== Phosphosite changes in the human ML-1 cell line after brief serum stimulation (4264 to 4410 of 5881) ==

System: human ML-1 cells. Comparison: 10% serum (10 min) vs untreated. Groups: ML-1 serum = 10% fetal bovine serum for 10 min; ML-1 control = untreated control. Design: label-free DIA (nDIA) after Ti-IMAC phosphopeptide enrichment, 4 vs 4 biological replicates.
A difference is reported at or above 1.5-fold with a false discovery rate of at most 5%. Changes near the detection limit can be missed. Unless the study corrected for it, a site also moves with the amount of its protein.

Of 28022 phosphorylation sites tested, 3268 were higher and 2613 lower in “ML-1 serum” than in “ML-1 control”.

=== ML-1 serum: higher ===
- PDE4D S255, 3',5'-cyclic-AMP phosphodiesterase 4D [Q08499]; 2.4-fold
- ZNF318 S527, Zinc finger protein 318 [Q5VUA4]; 2.4-fold
- ADAR T601, Double-stranded RNA-specific adenosine deaminase [P55265]; 2.4-fold
- ANKS1A S663, Ankyrin repeat and SAM domain-containing protein 1A [Q92625]; 2.4-fold
- AHNAK T158, Neuroblast differentiation-associated protein AHNAK [Q09666]; 2.4-fold
- LARP4B S568, La-related protein 4B [Q92615]; 2.4-fold
- FBXO42 S365, F-box only protein 42 [Q6P3S6]; 2.4-fold
- ADCY7 S505, Adenylate cyclase type 7 [P51828]; 2.4-fold
- GULP1 T208, PTB domain-containing engulfment adapter protein 1 [Q9UBP9]; 2.4-fold
- GTF2E2 S18, Transcription initiation factor IIE subunit beta [P29084]; 2.4-fold
- PPFIA3 T718, Liprin-alpha-3 [O75145]; 2.4-fold
- MTCL2 S1558, Microtubule cross-linking factor 2 [O94964]; 2.4-fold
- ETS1 T38, Protein C-ets-1 [P14921]; 2.4-fold
- AKAP13 S1932, A-kinase anchor protein 13 [Q12802]; 2.4-fold
- LRFN1 T686, Leucine-rich repeat and fibronectin type III domain-containing protein 1 [Q9P244]; 2.4-fold
- PLEKHA5 S544, Pleckstrin homology domain-containing family A member 5 [Q9HAU0]; 2.4-fold
- MTUS1 S1203, Microtubule-associated tumor suppressor 1 [Q9ULD2]; 2.4-fold
- NES S894, Nestin [P48681]; 2.4-fold
- BAIAP2L1 S317, BAR/IMD domain-containing adapter protein 2-like 1 [Q9UHR4]; 2.4-fold
- PHF1 S504, PHD finger protein 1 [O43189]; 2.4-fold
- TBXA2R S329, Thromboxane A2 receptor [P21731]; 2.4-fold
- SLC9A1 S703, Sodium/hydrogen exchanger 1 [P19634]; 2.3-fold
- VPS54 S8, Vacuolar protein sorting-associated protein 54 [Q9P1Q0]; 2.3-fold
- MRTFA T573, Myocardin-related transcription factor A [Q969V6]; 2.3-fold
- TFEB S467, Transcription factor EB [P19484]; 2.3-fold
- CCDC92 S211, Coiled-coil domain-containing protein 92 [Q53HC0]; 2.3-fold
- EPN1 S454, Epsin-1 [Q9Y6I3]; 2.3-fold
- BCR S215, Breakpoint cluster region protein [P11274]; 2.3-fold
- TPD52L1 S137, Tumor protein D53 [Q16890]; 2.3-fold
- ZBTB37 S310, Zinc finger and BTB domain-containing protein 37 [Q5TC79]; 2.3-fold
- SYTL4 S488, Synaptotagmin-like protein 4 [Q96C24]; 2.3-fold
- GJA1 S255, Gap junction alpha-1 protein [P17302]; 2.3-fold
- PHLDB2 S418, Pleckstrin homology-like domain family B member 2 [Q86SQ0]; 2.3-fold
- PPP1R9A S190, Neurabin-1 [Q9ULJ8]; 2.3-fold
- KANK1 S186, KN motif and ankyrin repeat domain-containing protein 1 [Q14678]; 2.3-fold
- AFF1 T376, AF4/FMR2 family member 1 [P51825]; 2.3-fold
- ZDHHC5 S376, Palmitoyltransferase ZDHHC5 [Q9C0B5]; 2.3-fold
- NEXN S218, Nexilin [Q0ZGT2]; 2.3-fold
- ARHGAP19 S422, Rho GTPase-activating protein 19 [Q14CB8]; 2.3-fold
- NSF S207, Vesicle-fusing ATPase [P46459]; 2.3-fold
- FGFR4 S419, Fibroblast growth factor receptor 4 [P22455]; 2.3-fold
- MAP1B T1864, Microtubule-associated protein 1B [P46821]; 2.3-fold
- PPHLN1 S110, Periphilin-1 [Q8NEY8]; 2.3-fold
- MARK3 S45, MAP/microtubule affinity-regulating kinase 3 [P27448]; 2.3-fold
- EPPK1 S3249, Epiplakin [P58107]; 2.3-fold
- EGFR T693, Epidermal growth factor receptor [P00533]; 2.3-fold
- AKAP13 S1895, A-kinase anchor protein 13 [Q12802]; 2.3-fold
- ZMYND8 S425, MYND-type zinc finger-containing chromatin reader ZMYND8 [Q9ULU4]; 2.3-fold
- SZT2 S1642, KICSTOR complex protein SZT2 [Q5T011]; 2.3-fold
- TBC1D23 T514, TBC1 domain family member 23 [Q9NUY8]; 2.3-fold
- DHX40 S2, Probable ATP-dependent RNA helicase DHX40 [Q8IX18]; 2.3-fold
- NR3C2 S299, Mineralocorticoid receptor [P08235]; 2.3-fold
- OBI1 S526, ORC ubiquitin ligase 1 [Q5W0B1]; 2.3-fold
- RILPL1 S358, RILP-like protein 1 [Q5EBL4]; 2.3-fold
- TRIO S2492, Triple functional domain protein [O75962]; 2.3-fold
- MKI67 S507, Proliferation marker protein Ki-67 [P46013]; 2.3-fold
- TFEB S74, Transcription factor EB [P19484]; 2.3-fold
- FHOD1 S498, FH1/FH2 domain-containing protein 1 [Q9Y613]; 2.3-fold
- BAIAP2 S263, BAR/IMD domain-containing adapter protein 2 [Q9UQB8]; 2.3-fold
- SH3BP2 S278, SH3 domain-binding protein 2 [P78314]; 2.3-fold
- FAM193B S785, Protein FAM193B [Q96PV7]; 2.3-fold
- ATP11B S1154, Phospholipid-transporting ATPase IF [Q9Y2G3]; 2.3-fold
- RTKN S520, Rhotekin [Q9BST9]; 2.3-fold
- ADD3 T59, Gamma-adducin [Q9UEY8]; 2.3-fold
- EPPK1 S3783, Epiplakin [P58107]; 2.3-fold
- EPPK1 S2718, Epiplakin [P58107]; 2.3-fold
- EPPK1 S4317, Epiplakin [P58107]; 2.3-fold
- EPPK1 S4850, Epiplakin [P58107]; 2.3-fold
- KIF18B S662, Kinesin-like protein KIF18B [Q86Y91]; 2.3-fold
- ANK3 S4342, Ankyrin-3 [Q12955]; 2.3-fold
- PALM2AKAP2 S606, PALM2-AKAP2 fusion protein [Q9Y2D5]; 2.3-fold
- ARID5B S688, AT-rich interactive domain-containing protein 5B [Q14865]; 2.3-fold
- REEP3 S152, Receptor expression-enhancing protein 3 [Q6NUK4]; 2.3-fold

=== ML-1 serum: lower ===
- CDC42EP4 S11, Cdc42 effector protein 4 [Q9H3Q1]; 1.8-fold
- SF3B1 T341, Splicing factor 3B subunit 1 [O75533]; 1.8-fold
- LSR Y323, Lipolysis-stimulated lipoprotein receptor [Q86X29]; 1.8-fold
- CLASP2 S585, CLIP-associating protein 2 [O75122]; 1.8-fold
- SETSIP S161, Protein SETSIP [P0DME0]; 1.8-fold
- AHNAK2 S1418 and/or S2243 and/or S2408, Protein AHNAK2 [Q8IVF2]; 1.8-fold
- JCAD S837, Junctional cadherin 5-associated protein [Q9P266]; 1.8-fold
- DOK1 S460, Docking protein 1 [Q99704]; 1.8-fold
- RHPN2 S654, Rhophilin-2 [Q8IUC4]; 1.8-fold
- SLC43A2 S297, Large neutral amino acids transporter small subunit 4 [Q8N370]; 1.8-fold
- KHNYN S353 and/or S359, Protein KHNYN [O15037]; 1.8-fold
- SAP130 S831, Histone deacetylase complex subunit SAP130 [Q9H0E3]; 1.8-fold
- MLXIP S9, MLX-interacting protein [Q9HAP2]; 1.8-fold
- KMT2D S4325, Histone-lysine N-methyltransferase 2D [O14686]; 1.8-fold
- SCEL S289, Sciellin [O95171]; 1.8-fold
- PPP1R14A S26, Protein phosphatase 1 regulatory subunit 14A [Q96A00]; 1.8-fold
- PKN1 T774, Serine/threonine-protein kinase N1 [Q16512]; 1.8-fold
- PHLDB1 S381, Pleckstrin homology-like domain family B member 1 [Q86UU1]; 1.8-fold
- ARHGAP17 S625, Rho GTPase-activating protein 17 [Q68EM7]; 1.8-fold
- ZDHHC20 S305, Palmitoyltransferase ZDHHC20 [Q5W0Z9]; 1.8-fold
- CCDC88C S1806, Protein Daple [Q9P219]; 1.8-fold
- KALRN S1773, Kalirin [O60229]; 1.8-fold
- SIK1B S534 [A0A0B4J2F2]; 1.8-fold
- MAVS S246, Mitochondrial antiviral-signaling protein [Q7Z434]; 1.8-fold
- CENPB S156, Major centromere autoantigen B [P07199]; 1.8-fold
- NOL4L S130, Nucleolar protein 4-like [Q96MY1]; 1.8-fold
- ADD3 S42, Gamma-adducin [Q9UEY8]; 1.8-fold
- NRK S788, Nik-related protein kinase [Q7Z2Y5]; 1.8-fold
- NAV1 T627, Neuron navigator 1 [Q8NEY1]; 1.8-fold
- SMAD2 T8, Mothers against decapentaplegic homolog 2 [Q15796]; 1.8-fold
- MIA2 S1167, Melanoma inhibitory activity protein 2 [Q96PC5]; 1.8-fold
- ILRUN S215, Protein ILRUN [Q9H6K1]; 1.8-fold
- TNRC18 S991 and/or S995 and/or S999, Trinucleotide repeat-containing gene 18 protein [O15417]; 1.8-fold
- BORCS6 S168, BLOC-1-related complex subunit 6 [Q96GS4]; 1.8-fold
- SHROOM2 S1036, Protein Shroom2 [Q13796]; 1.8-fold
- SRCAP S3016, Helicase SRCAP [Q6ZRS2]; 1.8-fold
- NHSL3 S862, NHS-like protein 3 [Q9P206]; 1.8-fold
- IL17RA S629, Interleukin-17 receptor A [Q96F46]; 1.8-fold
- CNOT2 S169, CCR4-NOT transcription complex subunit 2 [Q9NZN8]; 1.8-fold
- PALLD T704, Palladin [Q8WX93]; 1.8-fold
- TNS2 S825, Tensin-2 [Q63HR2]; 1.8-fold
- TJP2 S244, Tight junction protein 2 [Q9UDY2]; 1.8-fold
- TJP1 S1570, Tight junction protein 1 [Q07157]; 1.8-fold
- C2orf49 S189, Ashwin [Q9BVC5]; 1.8-fold
- MAP4K4 S800, Mitogen-activated protein kinase kinase kinase kinase 4 [O95819]; 1.8-fold
- BCS1L Y181, Mitochondrial chaperone BCS1 [Q9Y276]; 1.8-fold
- DLG1 S635, Disks large homolog 1 [Q12959]; 1.8-fold
- NT5C S100, 5'(3')-deoxyribonucleotidase, cytosolic type [Q8TCD5]; 1.8-fold
- FARP2 T28, FERM, ARHGEF and pleckstrin domain-containing protein 2 [O94887]; 1.8-fold
- ABL1 T814, Tyrosine-protein kinase ABL1 [P00519]; 1.8-fold
- C1orf198 S175, Uncharacterized protein C1orf198 [Q9H425]; 1.8-fold
- ARHGAP21 T1702, Rho GTPase-activating protein 21 [Q5T5U3]; 1.8-fold
- PRKCD T507, Protein kinase C delta type [Q05655]; 1.8-fold
- MAP1S S731, Microtubule-associated protein 1S [Q66K74]; 1.8-fold
- HUWE1 S3165, E3 ubiquitin-protein ligase HUWE1 [Q7Z6Z7]; 1.8-fold
- FAM171A1 S443, Protein FAM171A1 [Q5VUB5]; 1.8-fold
- GAB1 S454, GRB2-associated-binding protein 1 [Q13480]; 1.8-fold
- FAM83H S936, Protein FAM83H [Q6ZRV2]; 1.8-fold
- CNOT2 S170, CCR4-NOT transcription complex subunit 2 [Q9NZN8]; 1.8-fold
- SP2 S235, Transcription factor Sp2 [Q02086]; 1.8-fold
- PRDX1 T183, Peroxiredoxin-1 [Q06830]; 1.8-fold
- LZTS1 S233, Leucine zipper putative tumor suppressor 1 [Q9Y250]; 1.8-fold
- BRIP1 S204, Fanconi anemia group J protein [Q9BX63]; 1.8-fold
- FAM117A S428, Protein FAM117A [Q9C073]; 1.8-fold
- ALPL S110, Alkaline phosphatase, tissue-nonspecific isozyme [P05186]; 1.8-fold
- ARHGEF17 S1002, Rho guanine nucleotide exchange factor 17 [Q96PE2]; 1.8-fold
- CCDC28B T23, Coiled-coil domain-containing protein 28B [Q9BUN5]; 1.8-fold
- BAIAP2L2 S465, BAR/IMD domain-containing adapter protein 2-like 2 [Q6UXY1]; 1.8-fold
- RER1 S2, Protein RER1 [O15258]; 1.8-fold
- SH2D3A S197, SH2 domain-containing protein 3A [Q9BRG2]; 1.8-fold
- LUZP1 S932, Leucine zipper protein 1 [Q86V48]; 1.8-fold
- CCNY S100, Cyclin-Y [Q8ND76]; 1.8-fold
- KCTD5 S10, BTB/POZ domain-containing protein KCTD5 [Q9NXV2]; 1.8-fold
- SPRY4 S125, Protein sprouty homolog 4 [Q9C004]; 1.8-fold